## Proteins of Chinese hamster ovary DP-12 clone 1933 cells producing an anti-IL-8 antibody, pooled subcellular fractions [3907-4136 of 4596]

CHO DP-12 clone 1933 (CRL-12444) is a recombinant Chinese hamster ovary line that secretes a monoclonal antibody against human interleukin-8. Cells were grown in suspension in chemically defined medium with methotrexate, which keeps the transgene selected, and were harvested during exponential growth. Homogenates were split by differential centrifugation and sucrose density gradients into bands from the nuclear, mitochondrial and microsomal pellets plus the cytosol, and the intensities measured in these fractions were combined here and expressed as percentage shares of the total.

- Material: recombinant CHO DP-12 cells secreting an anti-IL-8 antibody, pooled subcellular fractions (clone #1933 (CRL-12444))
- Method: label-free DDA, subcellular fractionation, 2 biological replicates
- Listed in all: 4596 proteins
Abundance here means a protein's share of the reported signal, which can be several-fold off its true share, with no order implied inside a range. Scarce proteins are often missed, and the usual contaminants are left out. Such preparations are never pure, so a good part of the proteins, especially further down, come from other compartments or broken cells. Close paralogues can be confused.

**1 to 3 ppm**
- H671_1g1514 – Cullin-7 [G3HR76]
- H671_2g5837 – Tetratricopeptide repeat protein 33 [G3HHG9]
- H671_3g9654 – Putative UPF0723 protein C11orf83 like protein [G3I061]
- H671_4g12875 – Putative glycosyltransferase AGO61-like protein [G3H976]
- H671_5g14928 – BAG family molecular chaperone regulator 5 [G3H379]
- H671_5g15019 – tRNA-specific adenosine deaminase-like protein 3 [G3HFA1]
- H671_7g18211 – Integrator complex subunit 2 [G3I6L8]
- H671_8g19536 – Putative N-acetyltransferase CML3 [G3HYC0]
- H671_xg20087 – Melanoma-associated antigen D1 [G3HQ41]
- I79_000401 – Integral membrane protein GPR180 [G3GS85]
- I79_000571 – Mid1-interacting protein 1 [G3GSG0]
- I79_000737 – Nicotinamide-nucleotide adenylyltransferase [G3GSW5]
- I79_000890 – 5-formyltetrahydrofolate cyclo-ligase [G3GTB3]
- I79_000897 – Sorting nexin-14 [G3GTB9]
- I79_000945 – Cerebellar degeneration-related protein 2-like [G3GTG1]
- I79_000984 – Lipid phosphate phosphohydrolase 3 [G3GTJ9]
- I79_001035 – Transmembrane protein 199 [G3GTP8]
- I79_001058 – Ring finger protein 135 [G3GTS0]
- I79_001229 – Paxillin [G3GU77]
- I79_001299 – UPF0369 protein C6orf57-like [G3GUE2]
- I79_001337 – Protein tyrosine phosphatase domain-containing protein 1 [G3GUH5]
- I79_001339 – PHD finger protein 2 [G3GUH7]
- I79_001504 – Metalloendopeptidase [G3GUX9]
- I79_001569 – Thyroid adenoma-associated protein-like [G3GV38]
- I79_001579 – Protein phosphatase 1B [G3GV48]
- I79_001584 – Prolyl endopeptidase-like [G3GV53]
- I79_001693 – 7,8-dihydro-8-oxoguanine triphosphatase [G3GVF6]
- I79_001700 – Integrator complex subunit 1 [G3GVG3]
- I79_001706 – TOM1-like protein 2 [G3GVG7]
- I79_001710 – ATP synthase mitochondrial F1 complex assembly factor 2 [G3GVH2]
- I79_001723 – Dehydrogenase/reductase SDR family member 7B [G3GVI4]
- I79_001744 – Nuclear receptor corepressor 1 [G3GVK5]
- I79_001748 – Centromere protein V [G3GVK9]
- I79_001775 – Transmembrane protein 186 [G3GVN1]
- I79_001796 – Cell division cycle protein 123-like [G3GVP9]
- I79_001823 – Protein FAM171A1 [G3GVS5]
- I79_002111 – Translation initiation factor IF-3, mitochondrial [G3GWI6]
- I79_002154 – Calcineurin-like phosphoesterase domain-containing protein 1 [G3GWM7]
- I79_002240 – Phospholipase A2 [G3GWV5]
- I79_002362 – Protein ALO17 [G3GX50]
- I79_002438 – PKHD domain-containing transmembrane protein C17orf101-like [G3GXE8]
- I79_002514 – Polyphosphoinositide phosphatase [G3GXM2]
- I79_002660 – Protein LLP-like [G3GY09]
- I79_002706 – Solute carrier family 25 member 35 [G3GY50]
- I79_002749 – Sentrin-specific protease 3 [G3GY76]
- I79_002786 – Mediator of RNA polymerase II transcription subunit 11 [G3GYB2]
- I79_002924 – ATP synthase mitochondrial F1 complex assembly factor 1 [G3GYU5]
- I79_003248 – Calcium-transporting ATPase [G3GZI6]
- I79_003557 – Double-strand-break repair protein rad21-like [G3H0A3]
- I79_003616 – Nucleolar protein 7 [G3H0G0]
- I79_003771 – Tumor suppressor p53-binding protein 1 [G3H0V2]
- I79_003780 – Cyclin-D1-binding protein 1 [G3H0W0]
- I79_003851 – Aftiphilin [G3H128]
- I79_003858 – CLIP-associating protein 1 [G3H135]
- I79_003902 – Ras-related protein Rab-24 [G3H178]
- I79_003942 – Protein PRRC1 [G3H1B7]
- I79_003954 – Diacylglycerol kinase epsilon [G3H1C9]
- I79_004091 – Semaphorin-4C [G3H1Q9]
- I79_004148 – Peflin [G3H1W2]
- I79_004613 – Tuftelin [G3H308]
- I79_004700 – Zinc finger FYVE domain-containing protein 21 [G3H385]
- I79_004774 – Thymidine kinase [G3H3F8]
- I79_004790 – Bifunctional arginine demethylase and lysyl-hydroxylase JMJD6 [G3H3H3]
- I79_004850 – Calmodulin-regulated spectrin-associated protein 2 [G3H3K2]
- I79_005073 – UPF0402 protein [G3H473]
- I79_005195 – Striatin-3 [G3H4J2]
- I79_005321 – Cysteine protease [G3H4V8]
- I79_005796 – Maleylacetoacetate isomerase [G3H645]
- I79_005930 – Protein ECT2 [G3H6H0]
- I79_005946 – Interleukin-1 receptor-like 1 [G3H6I5]
- I79_006374 – Serine/threonine-protein kinase MRCK alpha [G3H7N9]
- I79_006508 – Interferon-activable protein 203 [G3H812]
- I79_006553 – Arylsulfatase G [G3H855]
- I79_006618 – Transmembrane protein 115 [G3H8B8]
- I79_006735 – Zinc finger CCCH domain-containing protein 13 [G3H8N0]
- I79_006742 – Protein zwilch-like [G3H8N5]
- I79_006757 – E3 SUMO-protein ligase PIAS1 [G3H8P7]
- I79_006825 – Disco-interacting protein 2-like A [G3H8X6]
- I79_007063 – Hepatocyte growth factor receptor [G3H9I9]
- I79_007072 – Exportin-T [G3H9J8]
- I79_007159 – Mitochondrial ubiquitin ligase activator of NFKB 1 [G3H9S8]
- I79_007757 – U3 small nucleolar RNA-associated protein 18-like [G3HBC9]
- I79_007983 – Protein misato-like 1 [G3HC34]
- I79_007987 – RUN and SH3 domain-containing protein 1 [G3HC38]
- I79_008021 – Phosphomevalonate kinase [G3HBY5]
- I79_008051 – CREB-regulated transcription coactivator 2 [G3HC10]
- I79_008054 – Long-chain fatty acid transport protein 3 [G3HC13]
- I79_008131 – tRNA pseudouridine synthase [G3HCC4]
- I79_008135 – Nucleolar complex protein 4-like [G3HCC8]
- I79_008150 – Protein farnesyltransferase subunit beta [G3HCE1]
- I79_008195 – Receptor-type tyrosine-protein phosphatase S [G3HCI4]
- I79_008236 – Stromal membrane-associated protein 2 [G3HCM6]
- I79_008462 – Tax1-binding protein 1-like [G3HD85]
- I79_008478 – Biogenesis of lysosome-related organelles complex 1 subunit 5 [G3HD99]
- I79_008645 – Hexosyltransferase [G3HDQ9]
- I79_008885 – Targeting protein for Xklp2 [G3HEA6]
- I79_009083 – RING finger protein 114 [G3HET6]
- I79_009149 – Cell division cycle protein 23-like [G3HEZ7]
- I79_009462 – Poly(A) RNA polymerase, mitochondrial [G3HFU5]
- I79_009466 – CCR4-NOT transcription complex subunit 8 [G3HFU9]
- I79_009587 – Proline-rich protein PRCC [G3HG68]
- I79_009888 – Peroxisomal proliferator-activated receptor A-interacting complex 285 kDa protein [G3HGZ3]
- I79_010007 – Zinc finger CCHC domain-containing protein 24 [G3HHA8]
- I79_010095 – Inhibitor of nuclear factor kappa-B kinase subunit beta [G3HHH8]
- I79_010249 – Transmembrane protein C9orf91-like [G3HHY8]
- I79_010437 – ER membrane protein complex subunit 4 [G3HIG8]
- I79_010576 – Uncharacterized protein KIAA0802 [G3HIU8]
- I79_010760 – NF-kappa-B inhibitor beta [G3HJB8]
- I79_010769 – Serine/threonine-protein kinase PAK 4 [G3HJC7]
- I79_010802 – Suppressor of IKK-epsilon protein A [G3HJF7]
- I79_010957 – Nuclear pore complex protein Nup155 [G3HJV5]
- I79_010972 – 5-nucleotidase domain-containing protein 1 [G3HJW9]
- I79_011111 – Phosphatidylserine decarboxylase proenzyme [G3HK93]
- I79_011112 – Phosphatidylserine decarboxylase proenzyme [G3HK94]
- I79_011163 – S-adenosyl-L-methionine-dependent methyltransferase FTSJD2 [G3HKE3]
- I79_011592 – Solute carrier family 25 member 39 [G3HLK2]
- I79_011687 – Sorting nexin-21 [G3HLU3]
- I79_011723 – Protein FAM134C [G3HLX9]
- I79_012023 – 5-nucleotidase [G3HMQ1]
- I79_012059 – Tripartite motif-containing protein 32 [G3HMT5]
- I79_012155 – Dynactin subunit 3 [G3HN24]
- I79_012655 – DNA-directed RNA polymerase I subunit RPA34 [G3HPE4]
- I79_012907 – Tetraspanin [G3HQ18]
- I79_013033 – 60S ribosome subunit biogenesis protein NIP7-like [G3HQD6]
- I79_013064 – Protein Shroom4 [G3HQG4]
- I79_013134 – 5-nucleotidase domain-containing protein 3 [G3HQM9]
- I79_013209 – Myeloid differentiation primary response protein MyD88 [G3HQV3]
- I79_013330 – Peroxisome assembly factor 2 [G3HR67]
- I79_013352 – Breakpoint cluster region protein [G3HR89]
- I79_013396 – Low-density lipoprotein receptor-related protein 10 [G3HRD1]
- I79_013728 – Ankyrin repeat and FYVE domain-containing protein 1 [G3HS99]
- I79_013880 – Mediator of RNA polymerase II transcription subunit 17 [G3HSP6]
- I79_013977 – Biglycan [G3HSX8]
- I79_013998 – Atlastin-2 [G3HSZ8]
- I79_014056 – Decaprenyl-diphosphate synthase subunit 1 [G3HT28]
- I79_014196 – Nucleoredoxin [G3HTH1]
- I79_014212 – Putative G-protein coupled receptor 116 [G3HTI7]
- I79_014336 – 39S ribosomal protein L38, mitochondrial [G3HTV6]
- I79_014498 – Inositol-tetrakisphosphate 1-kinase [G3HU90]
- I79_014545 – Golgi-associated PDZ and coiled-coil motif-containing protein [G3HUD6]
- I79_014733 – Coiled-coil domain-containing protein 75 [G3HUW4]
- I79_014822 – Transcription factor Sp1 [G3HV45]
- I79_014828 – Separin [G3HV51]
- I79_014901 – Methyltransferase-like protein [G3HVB9]
- I79_014926 – Phospholysine phosphohistidine inorganic pyrophosphate phosphatase [G3HVD9]
- I79_014993 – SCY1-like protein 2 [G3HVK4]
- I79_015147 – Trinucleotide repeat-containing gene 6B protein [G3HW00]
- I79_015179 – NGFI-A-binding protein 2 [G3HW31]
- I79_015230 – Thiamin pyrophosphokinase 1 [G3HW81]
- I79_015309 – Ankyrin repeat and zinc finger domain-containing protein 1 [G3HWF2]
- I79_015539 – Poliovirus receptor-related protein 3 [G3HX24]
- I79_015552 – Phosphatidylinositol 3-kinase catalytic subunit type 3 [G3HX36]
- I79_015558 – RNA helicase [G3HX41]
- I79_015657 – ELAV-like protein [G3HXD6]
- I79_015749 – Tetratricopeptide repeat protein 3 [G3HXM1]
- I79_016428 – Cyclic AMP-dependent transcription factor ATF-6 beta [G3HZC9]
- I79_016681 – Conserved oligomeric Golgi complex subunit 8 [G3I010]
- I79_016765 – Homer protein-like 1 [G3I088]
- I79_016822 – Ribosomal RNA-processing protein 7-like A [G3I0E0]
- I79_017139 – N-terminal amino-acid N(alpha)-acetyltransferase NatA [G3I189]
- I79_017321 – Telomerase protein component 1 [G3I1Q6]
- I79_017479 – General transcription factor IIH subunit 1 [G3I254]
- I79_017499 – Protocadherin 18 [G3I273]
- I79_017587 – Ras and Rab interactor 1 [G3I2I0]
- I79_017746 – Gamma-tubulin complex component 6 [G3I2V2]
- I79_017901 – Serine/threonine-protein phosphatase 4 regulatory subunit 3A [G3I399]
- I79_017940 – Coiled-coil domain-containing protein 21 [G3I3D6]
- I79_017951 – Platelet-activating factor acetylhydrolase 2, cytoplasmic [G3I3E7]
- I79_018177 – DNA polymerase delta subunit 4 [G3I406]
- I79_018233 – Transcription initiation factor IIB [G3I458]
- I79_018279 – Deoxyguanosine kinase, mitochondrial [G3I4A2]
- I79_018362 – Serine/threonine-protein kinase TAO2 [G3I4I3]
- I79_018417 – tRNA-specific adenosine deaminase 1 [G3I4N4]
- I79_018526 – ADP-ribosylation factor-like protein 6-interacting protein 4 [G3I4Y5]
- I79_018549 – DNA-directed RNA polymerases I, II, and III subunit RPABC2 [G3I508]
- I79_018938 – Hexosyltransferase [G3I627]
- I79_019262 – Arf-GAP with GTPase, ANK repeat and PH domain-containing protein 1 [G3I6Y2]
- I79_019619 – Dehydrogenase/reductase SDR family member 13 [G3I7X0]
- I79_019849 – Alanine aminotransferase 2 [G3I8H6]
- I79_019986 – Baculoviral IAP repeat-containing protein 4 [G3I8V4]
- I79_020121 – Leucine-rich repeat and calponin-likey domain-containing protein 1 [G3I987]
- I79_020158 – L-2-hydroxyglutarate dehydrogenase, mitochondrial [G3I9C1]
- I79_020215 – Actin-related protein 10 [G3I9G8]
- I79_020216 – FERM domain-containing protein 6 [G3I9G9]
- I79_020334 – Surfeit locus protein 6 [G3I9S5]
- I79_020391 – Nucleoporin GLE1 [G3I9Y0]
- I79_020497 – Ubiquitin conjugation factor E4 B [G3IA80]
- I79_020655 – Gamma-tubulin complex component 2 [G3IAM9]
- I79_020706 – G kinase-anchoring protein 1 [G3IAS7]
- I79_020952 – GRAM domain-containing protein 1A [G3IBD2]
- I79_020972 – Ran-binding protein 17 [G3IBF2]
- I79_021033 – Tafazzin [G3IBK7]
- I79_021141 – TIM21-like protein, mitochondrial [G3IBV8]
- I79_021204 – Mannosyltransferase [G3IC17]
- I79_021494 – Autophagy-related protein 16-1 [G3ICU3]
- I79_021637 – Vacuolar protein sorting-associated protein 13A [G3ID64]
- I79_022303 – Pre-mRNA-splicing factor SYF2 [G3IEZ3]
- I79_022484 – Rap guanine nucleotide exchange factor 1 [G3IFG2]
- I79_022560 – Putative O-sialoglycoprotein endopeptidase 2 [G3IFN7]
- I79_022612 – Actin-related protein 2 [G3IFT9]
- I79_022811 – Zinc transporter 9 [G3IGC7]
- I79_022935 – Dedicator of cytokinesis protein 1 [G3IGL7]
- I79_023128 – Retinal rod rhodopsin-sensitive cGMP 3,5-cyclic phosphodiesterase subunit delta [G3IH47]
- I79_023230 – Active regulator of SIRT1 [G3IHE1]
- I79_023360 – BTB/POZ domain-containing protein KCTD17 [G3IHQ5]
- I79_023382 – Zinc finger protein 638 [G3IHS6]
- I79_023392 – Calcium and integrin-binding protein 1 [G3IHT6]
- I79_023579 – Sialate O-acetylesterase [G3IIB1]
- I79_023638 – Centromere-associated protein E [G3IIG7]
- I79_024011 – Secernin-3 [G3IJH6]
- I79_024137 – Pre-mRNA-splicing factor 38B [G3IJU9]
- I79_024185 – SAGA-associated factor 29-like [G3IJZ3]
- I79_024233 – UPF0378 protein KIAA0100 [G3IK40]
- I79_024236 – Sperm-associated antigen 5 [G3IK43]
- I79_024257 – UPF0518 protein FAM160B1 [G3IK64]
- I79_024294 – 1-acyl-sn-glycerol-3-phosphate acyltransferase beta [G3IK97]
- I79_024652 – Protein FAM73B [G3IL89]
- I79_024685 – Uncharacterized protein C9orf40-like [G3ILC1]
- I79_024688 – Serologically defined colon cancer antigen 1-like [G3ILC4]
- I79_024753 – 26S proteasome non-ATPase regulatory subunit 3 [G3ILI7]
- I79_024901 – E2F-associated phosphoprotein [G3ILX5]
- I79_024987 – Vacuolar protein sorting-associated protein 37C [G3IM56]
- I79_025076 – Synembryn-A [G3IMD7]
- I79_025174 – Gamma-adducin [G3IMN3]
- I79_025707 – U2-associated protein SR140 [G3IP08]
- I79_025741 – 3-hydroxybutyrate dehydrogenase type 2 [G3IP39]
- I79_026147 – ATP-dependent RNA helicase DHX8 [G3IQ56]
- MBTPS1 – Membrane-bound transcription factor site-1 protease [Q9Z2A8]
- SIRT5 – NAD-dependent protein deacylase sirtuin-5, mitochondrial [G3H0G1]
- TRMT5 – tRNA (guanine(37)-N1)-methyltransferase [G3IDT3]